Title: BLTP1 (Bridge-like lipid transfer protein family member 1) in Homo sapiens [Q2LD37]

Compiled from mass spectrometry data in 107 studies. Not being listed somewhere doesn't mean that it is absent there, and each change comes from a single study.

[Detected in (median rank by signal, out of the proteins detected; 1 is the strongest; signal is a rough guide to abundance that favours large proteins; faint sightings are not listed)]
KKU-100 cells | #89 of 130 (1 study)
hCMEC/D3 cells | #510 of 3200 (1 study)
prefrontal cortex | #900 of 8500 (1 study)
D283 Med cells | #1700 of 9600 (1 study)
white matter | #1500 of 6900 (1 study)
MO3.13 cells | #830 of 2000 (1 study)
ovarian tumor | #1900 of 8900 (1 study)
heart left ventricle | #2000 of 4000 (2 studies, 910 to 3100)
DKFZ-BT40 cells | #2400 of 5600 (1 study)
temporal lobe | #2000 of 3800 (1 study)
proximal tubular epithelial cells | #2800 of 6400 (1 study)
lymphoma cell lines | #3600 of 9100 (1 study)
iPSC-derived retinal pigment epithelium | #3300 of 7600 (1 study)
iPSC-derived neural cells | #3500 of 8300 (1 study)
ARPE-19 cells | #3600 of 8300 (1 study)
induced neurons | #3600 of 7800 (2 studies, 3300 to 3900)
cortical organoids | #3200 of 6100 (1 study)
HEK293T cells | #3900 of 8000 (2 studies, 1900 to 5800)
valve interstitial cells | #3800 of 7600 (1 study)
liver sinusoidal endothelial cells | #3600 of 6800 (1 study)
perirhinal cortex | #3100 of 4900 (1 study)
kidney tubular epithelial cells | #4300 of 9200 (1 study)
NCI-H929 cells | #4200 of 8500 (1 study)
BT-20 cells | #4100 of 8100 (1 study)
temporal cortex | #3400 of 5300 (1 study)
iPSC-derived astrocytes | #3600 of 6000 (2 studies)
DKFZ-BT66 cells | #3500 of 5700 (1 study)
hippocampus | #3500 of 5300 (1 study)
blastocyst | #3600 of 5800 (1 study)
JJN-3 cells | #4400 of 8400 (1 study)
OECM-1 cells | #4000 of 6700 (1 study)
peripheral blood AML blasts | #3600 of 5500 (1 study)
Caco-2 cells | #3800 of 6000 (2 studies, 3000 to 4600)
renal proximal tubular epithelial cells (Homo sapiens with BK polyomavirus) | #3900 of 6400 (1 study)
Merkel cell carcinoma xenograft tumor (Homo sapiens with Mus musculus) | #5100 of 11000 (1 study)
renal proximal tubular epithelial cells | #4000 of 6400 (1 study)
HepG2 cells | #4000 of 6400 (2 studies, 2600 to 5500)
CA1 region of hippocampus | #3700 of 5300 (1 study)
medulloblastoma | #4700 of 8200 (1 study)
medulloblastoma tumor | #4800 of 8300 (1 study)
induced pluripotent stem cells | #4700 of 8100 (5 studies, 1300 to 6400)
cultured cancer cells | #4900 of 8300 (1 study)
SK-MEL-28 cells | #5600 of 11000 (1 study)
mesenchymal stem cells | #4300 of 6300 (1 study)
MDA-MB-231 cells | #4400 of 6400 (3 studies, 2300 to 6200)
A549 cells (Homo sapiens with Simian adenovirus Y25 with Severe acute respiratory syndrome coronavirus 2) | #4400 of 6400 (1 study)
SU.86.86 cells | #4900 of 7900 (1 study)
CD34+ hematopoietic stem/progenitor cells | #4600 of 7000 (1 study)
kidney | #4500 of 6400 (1 study)
CD4+ T cells | #4900 of 7700 (1 study)
Ishikawa cells | #4700 of 6800 (1 study)
melanoma cells | #4900 of 7400 (1 study)
SH-SY5Y cells | #5200 of 8400 (3 studies, 380 to 5900)
A549 cells | #4900 of 7300 (2 studies, 4300 to 5500)
Mast97 cells | #5500 of 8700 (1 study)
Flp-In T-REx 293 cells | #5400 of 8300 (1 study)
foreskin fibroblasts | #5700 of 9000 (1 study)
cerebral organoids | #5300 of 7800 (1 study)
MIA PaCa-2 cells | #5600 of 8600 (1 study)
MAST109 cells | #5600 of 8700 (1 study)
SEM cells | #5500 of 8100 (1 study)
embryonic stem cells | #5800 of 9000 (1 study)
PANC-1 cells | #5700 of 8600 (1 study)
SW1463 cells | #5800 of 8600 (1 study)
U2OS cells | #6100 of 9300 (2 studies, 5200 to 7000)
KCNR cells | #6000 of 8700 (1 study)
embryoid bodies | #6400 of 9500 (1 study)
iPSC-derived cardiomyocytes | #7200 of 11000 (1 study)
LS180 cells | #7300 of 11000 (1 study)
MDA-MB-468 cells | #7300 of 11000 (1 study)
HCT116 cells | #7400 of 11000 (1 study)

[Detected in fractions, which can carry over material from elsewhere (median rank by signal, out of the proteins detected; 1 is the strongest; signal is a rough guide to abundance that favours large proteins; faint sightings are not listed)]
plasma cells, cell surface | #160 of 3500 (1 study)
angular gyrus, sarkosyl-insoluble fraction | #280 of 7500 (1 study)
retinal pigment epithelium, mitochondria-enriched fraction | #340 of 4100 (1 study)
SEM cells, cell surface | #320 of 2400 (1 study)
MRC-5 cells, membranes | #250 of 870 (1 study)
brain white matter, myelin | #760 of 4600 (1 study)
HCT116 cells, nucleus | #1000 of 3500 (1 study)

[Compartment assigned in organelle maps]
plasma membrane | U2OS cells

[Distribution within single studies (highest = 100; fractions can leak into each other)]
HCC1419 cells 100, T47D cells 69, HCC1143 cells 62, MDA-MB-157 cells 60, down to MCF7 cells 53
SEM cells cell surface 100, TOM-1 cells cell surface 34, KOPN-8 cells cell surface 27, REH cells cell surface 15, down to BV-173 cells cell surface 1

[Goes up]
cortical organoids (IDMA medium) vs undifferentiated iPSCs [10-week cortical organoids differentiated from human induced pluripotent stem cells vs human induced pluripotent stem cells (UCLiOO017-A-1 line)]: quantified only in IDMA organoid (n=3)
cortical organoids (BrainPhys medium) vs undifferentiated iPSCs [10-week cortical organoids differentiated from human induced pluripotent stem cells vs human induced pluripotent stem cells (UCLiOO017-A-1 line)]: quantified only in BrainPhys organoid (n=3)
14 days of differentiation (PBS) vs undifferentiated [human neural stem cells differentiated in culture for 14 days vs human neural stem cells in culture]: 2.9-fold (n=3)
day 4 vs day 0 of neuronal differentiation [H9 human embryonic stem cells differentiating into induced neurons by NGN2 induction]: 1.5-fold (n=2)
day 6 vs day 0 of neuronal differentiation [H9 human embryonic stem cells differentiating into induced neurons by NGN2 induction]: 1.5-fold (n=2)
day 8 vs day 0 of neuronal differentiation [H9 human embryonic stem cells differentiating into induced neurons by NGN2 induction]: 1.4-fold (n=2)
day 10 vs day 0 of neuronal differentiation [H9 human embryonic stem cells differentiating into induced neurons by NGN2 induction]: 1.4-fold (n=2)
day 12 vs day 0 of neuronal differentiation [H9 human embryonic stem cells differentiating into induced neurons by NGN2 induction]: 1.5-fold (n=2)
day 7 of neuronal induction vs undifferentiated iPSCs [human iPSC-derived cells carrying doxycycline-inducible NGN2, cultured feeder-free]: 2-fold (n=3)
day 14 of neuronal induction vs undifferentiated iPSCs [human iPSC-derived cells carrying doxycycline-inducible NGN2, cultured feeder-free]: 2.4-fold (n=3)
day 14 of neuronal differentiation vs undifferentiated iPSCs [human KOLF2.1J iPSCs differentiated into neurons in culture]: 1.6-fold (n=5)
day 21 of neuronal differentiation vs undifferentiated iPSCs [human KOLF2.1J iPSCs differentiated into neurons in culture]: 2.5-fold (n=5)
day 28 of neuronal differentiation vs undifferentiated iPSCs [human KOLF2.1J iPSCs differentiated into neurons in culture]: 2.3-fold (n=5)
day 4 of differentiation vs day 0 iPSCs [human Ff-I01 iPSCs differentiated into hepatocyte-like cells in 2D culture]: 1.5-fold (n=2)
day 13 of differentiation vs day 0 iPSCs [human Ff-I01 iPSCs differentiated into hepatocyte-like cells in 2D culture]: 1.6-fold (n=3)
CL1-5 cell line vs CL1-0 cell line [membrane proteins from human lung adenocarcinoma cell lines]: 4.2-fold (n=3)
palbociclib (7 days) vs DMSO, in serum-containing medium [human MDA-MB-231 breast cancer cells]: 1.8-fold (n=2)
palbociclib (7 days) vs DMSO, serum-free medium for the last 24 h [human MDA-MB-231 breast cancer cells]: 1.4-fold (n=3)
MVA infection (12 h) vs mock-infected (12 h) [PMA-differentiated human THP-1 macrophages]: 1.4-fold (n=2)
MVA infection with cytosine arabinoside (12 h) vs mock-infected (12 h) [PMA-differentiated human THP-1 macrophages]: 1.3-fold (n=2)

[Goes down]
c9+FTLD-TDP vs healthy control [brain tissue from human donors]: 1.8-fold (n=10)
alpha variant SARS-CoV-2 (7 days) vs not infected [human Calu-3 lung adenocarcinoma cells]: 1.3-fold (n=3)
FBL knockdown vs scrambled control, 96 h [cultured human cells]: 1.3-fold (n=3)
doxycycline-induced SPG7 E409Q vs uninduced (DMSO) [human HEK cells with inducible His-tagged SPG7]: 1.7-fold (n=5)
Ngn2-induced neurons (18 days) vs hiPSCs [human hiPSC-derived Ngn2-induced neurons vs human hiPSCs]: 6.2-fold (n=2)
activation for 18 h vs unstimulated [human Jurkat T cells]: 1.8-fold (n=3)
RMC-7977 (24 h) vs DMSO [human PANC-1 pancreatic cancer cells]: 1.6-fold (n=3)
RMC-7977 (168 h) vs DMSO [human PANC-1 pancreatic cancer cells]: 1.8-fold (n=3)
CTCF degradation by IAA (48 h) vs untreated [human SEM B-cell acute lymphoblastic leukemia cells carrying an auxin-inducible degron on CTCF]: 1.4-fold (n=3)
10 µM TBBPA vs DMSO (4 days) [in vitro differentiated human SGBS adipocytes]: 1.6-fold (n=4)
10 µM TBBPA vs DMSO (8 days) [in vitro differentiated human SGBS adipocytes]: 2.6-fold (n=4)
10 µM TCBPA vs DMSO (8 days) [in vitro differentiated human SGBS adipocytes]: 1.9-fold (n=4)

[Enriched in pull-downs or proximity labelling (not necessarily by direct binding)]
guanidine-extracted ECM-enriched fraction vs tissue lysis buffer soluble fraction [engineered vascular tissues (fibrin-based 3D hydrogels) from primary human aortic smooth muscle cells, deglycosylated]: 5.5-fold (n=7)
biotinylated glycoproteins vs non-biotinylated background, TECPR2 mutant cells [cell surface of human 293T cells]: 43-fold (n=4)
miniTurbo-CSNK1G1 (30 min biotin) vs miniTurbo-V5 alone (60 min biotin) [streptavidin pull-downs from human HEK293T cells]: quantified only in CK1γ1 bait (n=3)
PRICKLE3 miniTurboID vs miniTurboID alone [streptavidin pull-downs of biotinylated proteins from human HEK293 T-REx cells expressing miniTurboID-V5]: quantified only in PRICKLE3 bait (n=5)
ZBTB48 ChIP vs IgG ChIP [anti-telomere-factor ChIP pull-downs of crosslinked chromatin from human U2OS cells]: quantified only in ZBTB48 ChIP (n=4)

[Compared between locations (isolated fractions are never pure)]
late vs early endosomes, infected without amphotericin B [Homo sapiens A549 cells]: 1.5-fold lower (n=3)

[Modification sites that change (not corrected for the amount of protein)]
S1206 phosphorylation (Q2LD37): 10% serum (10 min) vs untreated [human cardiac myocytes (HCM) in culture]: 2.4-fold lower (n=4)
S1206 phosphorylation (Q2LD37): 10% serum (10 min) vs untreated [human DLD-1 cells]: 29-fold higher (n=4)
S1206 phosphorylation (Q2LD37): 10% serum (10 min) vs untreated [human ML-1 cells]: 27-fold lower (n=4)
S1287 phosphorylation (Q2LD37): 10% serum (10 min) vs untreated [human ML-1 cells]: 3.8-fold lower (n=4)
S1301 phosphorylation (Q2LD37): trametinib (1 µM, 2 h) vs DMSO [human WM239a melanoma cells stably expressing BRAF V600E]: 2.5-fold higher (n=4)
S1301 and/or S1305 phosphorylation (Q2LD37): cisplatin for 24 h vs untreated, V5 control cells [human OVCAR5 ovarian cancer cells]: quantified only in V5 cisplatin 24h (n=4)
S1305 phosphorylation (Q2LD37): 30 min anti-IgM stimulation vs unstimulated, both with DMSO solvent [human BL-2 Burkitt lymphoma cells]: 1.4-fold higher (n=2)
S1312 phosphorylation (Q2LD37): vvDD-IL2 vaccinia virus infection vs mock [human PANC-1 pancreatic carcinoma cells]: 1.7-fold higher (n=4)
S1312 phosphorylation (Q2LD37): kinase-dead DYRK1A(K188R)-SFB vs wild-type DYRK1A-SFB overexpression [human RPE-1 retinal pigment epithelial cells]: 1.7-fold lower (n=4)
S1323 phosphorylation (Q2LD37): vvDD-IL2 vaccinia virus infection vs mock [human PANC-1 pancreatic carcinoma cells]: 1.5-fold lower (n=4)
S1355 phosphorylation (Q2LD37): DYRK1B-SFB overexpression (doxycycline, 36 h) vs DYRK1B control line [human RPE1 epithelial cells]: 1.6-fold lower (n=2)
S1361 phosphorylation (Q2LD37): 10% serum (10 min) vs untreated [human BT-474 cells]: 2.2-fold higher (n=4)
S1361 phosphorylation (Q2LD37): 10% serum (10 min) vs untreated [human DLD-1 cells]: 1.7-fold higher (n=4)
S1436 phosphorylation (Q2LD37): 10% serum (10 min) vs untreated [human DLD-1 cells]: 30-fold lower (n=4)
S1552 phosphorylation (Q2LD37): 10% serum (10 min) vs untreated [human DLD-1 cells]: 5.1-fold lower (n=4)
S2287 phosphorylation (Q2LD37): copanlisib plus subasumstat (24 h) vs vehicle control (24 h) [human pancreatic ductal adenocarcinoma cells]: 1.6-fold lower (n=3)
S2603 phosphorylation (Q2LD37): copanlisib plus subasumstat (24 h) vs vehicle control (24 h) [human pancreatic ductal adenocarcinoma cells]: 1.6-fold higher (n=3)
S2603 phosphorylation (Q2LD37): DYRK1B-SFB overexpression (doxycycline, 36 h) vs DYRK1B control line [human RPE1 epithelial cells]: 1.3-fold lower (n=2)
S2603 phosphorylation (Q2LD37): DYRK1A(WT)-SFB overexpression vs parental [human RPE-1 retinal pigment epithelial cells]: 1.6-fold higher (n=4)
S2603 phosphorylation (Q2LD37): kinase-dead DYRK1A(K188R)-SFB vs wild-type DYRK1A-SFB overexpression [human RPE-1 retinal pigment epithelial cells]: 1.8-fold lower (n=4)
S2737 phosphorylation (Q2LD37): 30 min anti-IgM stimulation vs unstimulated, both with DMSO solvent [human BL-2 Burkitt lymphoma cells]: 3.1-fold higher (n=2)
S2737 phosphorylation (Q2LD37): 10% serum (10 min) vs untreated [human cardiac myocytes (HCM) in culture]: 45-fold higher (n=4)
S2755 phosphorylation (Q2LD37): CRP-XL (10 µg/ml, 5 min) vs resting [washed blood platelets from healthy adult volunteers]: 1.4-fold lower (n=5)
S2764 phosphorylation (Q2LD37): 10% serum (10 min) vs untreated [human HaCaT cells]: 2.8-fold higher (n=4)
S2764 phosphorylation (Q2LD37): 10% serum (10 min) vs untreated [human ML-1 cells]: 26-fold lower (n=4)
S3562 phosphorylation (Q2LD37): DYRK1A(WT)-SFB overexpression vs parental [human RPE-1 retinal pigment epithelial cells]: 1.9-fold higher (n=4)
S3562 phosphorylation (Q2LD37): kinase-dead DYRK1A(K188R)-SFB vs wild-type DYRK1A-SFB overexpression [human RPE-1 retinal pigment epithelial cells]: 1.5-fold lower (n=4)
S3613 phosphorylation (Q2LD37): 10% serum (10 min) vs untreated [human ML-1 cells]: 2.4-fold lower (n=4)
S3653 phosphorylation (Q2LD37): bFGF (50 ng/ml, 5 min) vs PBS, both with DMSO pretreatment [human D425 medulloblastoma cells]: 1.8-fold higher (n=3)
S3653 phosphorylation (Q2LD37): bFGF (50 ng/ml, 5 min) vs PBS, both with Prostetin pretreatment [human D425 medulloblastoma cells]: 1.9-fold higher (n=3)
S3653 phosphorylation (Q2LD37): vvDD-IL2 vaccinia virus infection vs mock [human PANC-1 pancreatic carcinoma cells]: 1.9-fold higher (n=4)
S3653 phosphorylation (Q2LD37): SCF (8 min) vs untreated [human skin-derived mast cells cultured from skin]: quantified only in SCF 8 min (n=3)
S3653 phosphorylation (Q2LD37): SCF (30 min) vs untreated [human skin-derived mast cells cultured from skin]: quantified only in SCF 30 min (n=3)
S3653 phosphorylation (Q2LD37): SCF (8 min) vs untreated [human skin-derived mast cells cultured from foreskin tissue]: quantified only in SCF 8 min (n=3)
S3653 phosphorylation (Q2LD37): SCF (30 min) vs untreated [human skin-derived mast cells cultured from foreskin tissue]: quantified only in SCF 30 min (n=3)
S3706 phosphorylation (Q2LD37): 10% serum (10 min) vs untreated [human cardiac myocytes (HCM) in culture]: 6-fold lower (n=4)
S3835 phosphorylation (Q2LD37): CRP-XL (10 µg/ml, 5 min) vs resting [washed blood platelets from healthy adult volunteers]: 1.3-fold lower (n=5)
S3894 phosphorylation (Q2LD37): CRP-XL (10 µg/ml, 5 min) vs resting [washed blood platelets from healthy adult volunteers]: 1.4-fold lower (n=5)
S4097 phosphorylation (Q2LD37): 10% serum (10 min) vs untreated [human ML-1 cells]: 2.6-fold higher (n=4)
S4124 phosphorylation (Q2LD37): bFGF (50 ng/ml, 5 min) vs PBS, both with DMSO pretreatment [human D425 medulloblastoma cells]: 1.5-fold higher (n=3)
S4124 phosphorylation (Q2LD37): bFGF (50 ng/ml, 5 min) vs PBS, both with Prostetin pretreatment [human D425 medulloblastoma cells]: 1.6-fold higher (n=3)
S4124 phosphorylation (Q2LD37): LB-100 (4 µM, 12 h) vs untreated [human SW-480 colorectal adenocarcinoma cells]: 1.9-fold lower (n=4)
S4308 phosphorylation (Q2LD37): 10% serum (10 min) vs untreated [human cardiac myocytes (HCM) in culture]: 3.6-fold lower (n=4)
S4369 phosphorylation (Q2LD37): 10% serum (10 min) vs untreated [human HaCaT cells]: 3.6-fold higher (n=4)
S4369 phosphorylation (Q2LD37): 10% serum (10 min) vs untreated [human ML-1 cells]: 3.9-fold higher (n=4)
S4369 phosphorylation (Q2LD37): DYRK1B-SFB overexpression (doxycycline, 36 h) vs DYRK1B control line [human RPE1 epithelial cells]: 1.4-fold higher (n=2)
S4613 phosphorylation (Q2LD37): 10 µM ALGERNON (72 h) vs untreated [human U251 glioblastoma cells]: 1.6-fold lower (n=4)
S679 phosphorylation (Q2LD37): 10% serum (10 min) vs untreated [human BT-474 cells]: 3-fold lower (n=4)
T1585 phosphorylation (Q2LD37): 10% serum (10 min) vs untreated [human cardiac myocytes (HCM) in culture]: 12-fold higher (n=4)
T2605 phosphorylation (Q2LD37): cisplatin for 24 h vs untreated, V5-CT45 cells [human OVCAR5 ovarian cancer cells]: 1.7-fold higher (n=4)
T2605 phosphorylation (Q2LD37): DYRK1A(WT)-SFB overexpression vs parental [human RPE-1 retinal pigment epithelial cells]: 1.7-fold higher (n=4)
T2605 phosphorylation (Q2LD37): kinase-dead DYRK1A(K188R)-SFB vs wild-type DYRK1A-SFB overexpression [human RPE-1 retinal pigment epithelial cells]: 1.9-fold lower (n=4)
T3701 phosphorylation (Q2LD37): 10% serum (10 min) vs untreated [human ML-1 cells]: 4.6-fold higher (n=4)
T3996 phosphorylation (Q2LD37): 10% serum (10 min) vs untreated [human cardiac myocytes (HCM) in culture]: 1.5-fold higher (n=4)
T3996 phosphorylation (Q2LD37): 10% serum (10 min) vs untreated [human ML-1 cells]: 1.5-fold higher (n=4)
T3996 phosphorylation (Q2LD37): vvDD-IL2 vaccinia virus infection vs mock [human PANC-1 pancreatic carcinoma cells]: 1.5-fold higher (n=4)
T3996 phosphorylation (Q2LD37): DYRK1A(WT)-SFB overexpression vs parental [human RPE-1 retinal pigment epithelial cells]: 1.4-fold higher (n=4)
T3996 phosphorylation (Q2LD37): kinase-dead DYRK1A(K188R)-SFB vs wild-type DYRK1A-SFB overexpression [human RPE-1 retinal pigment epithelial cells]: 1.4-fold lower (n=4)
T3996 phosphorylation (Q2LD37): SCF (8 min) vs untreated [human skin-derived mast cells cultured from skin]: 2.2-fold higher (n=3)
T3996 phosphorylation (Q2LD37): SCF (30 min) vs untreated [human skin-derived mast cells cultured from skin]: 3.1-fold higher (n=3)
T3996 phosphorylation (Q2LD37): SCF (8 min) vs untreated [human skin-derived mast cells cultured from foreskin tissue]: 2.2-fold higher (n=3)
T3996 phosphorylation (Q2LD37): SCF (30 min) vs untreated [human skin-derived mast cells cultured from foreskin tissue]: 3.1-fold higher (n=3)
Y1584 phosphorylation (Q2LD37): 10% serum (10 min) vs untreated [human DLD-1 cells]: 15-fold higher (n=4)